**PDPK2 (3-phosphoinositide-dependent protein kinase 2), Arabidopsis thaliana**

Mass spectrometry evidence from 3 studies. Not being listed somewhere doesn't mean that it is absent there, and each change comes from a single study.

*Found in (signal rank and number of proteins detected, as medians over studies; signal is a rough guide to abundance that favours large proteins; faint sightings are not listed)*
mature pollen — rank 2600 of 3700 (1 study)
seed — rank 4700 of 7800 (1 study)
whole plant — rank 7200 of 10000 (1 study)